## CRK29 – Cysteine-rich receptor-like protein kinase 29, Arabidopsis thaliana

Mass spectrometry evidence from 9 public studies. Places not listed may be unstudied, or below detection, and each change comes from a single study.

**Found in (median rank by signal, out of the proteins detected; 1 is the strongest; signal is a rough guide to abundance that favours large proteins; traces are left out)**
- seedling [#3000 of 6100 (3 studies, 2000 to 3000)]
- whole plant [#4000 of 10000 (1 study)]
- root [#3400 of 7600 (3 studies, 930 to 5300)]

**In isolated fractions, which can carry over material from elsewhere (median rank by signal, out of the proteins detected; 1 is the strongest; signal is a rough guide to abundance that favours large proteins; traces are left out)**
- root, plasma membrane [#640 of 4800 (1 study)]

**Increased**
- nitrogen starvation vs control with nitrogen, in Arabidopsis thaliana Col-0 plants: 2.5× (n=4)

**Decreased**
- lon1-1 mutant vs wild type Col-0, in 8-day-old dark-grown seedlings of Arabidopsis thaliana: 1.8× (n=3)
- carbon starvation vs control with carbon, in atg7 knockout, in Arabidopsis thaliana plants: 1.6× (n=4)